== Macaca mulatta EPX – Eosinophil peroxidase ==

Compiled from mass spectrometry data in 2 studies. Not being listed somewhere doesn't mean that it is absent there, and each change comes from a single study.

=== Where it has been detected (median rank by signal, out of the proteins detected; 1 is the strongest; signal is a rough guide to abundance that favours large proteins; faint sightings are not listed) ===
- cecum	#630 of 6500 (1 study)
- duodenum	#700 of 5900 (1 study)
- ileocecum	#890 of 5300 (1 study)
- lung	#1000 of 6200 (1 study)
- cerebrospinal fluid	#380 of 750 (1 study)
- thymus	#1200 of 6800 (1 study)
- spleen	#1900 of 6400 (1 study)
- stomach	#2700 of 6600 (1 study)
- femoral vein	#2100 of 3300 (1 study)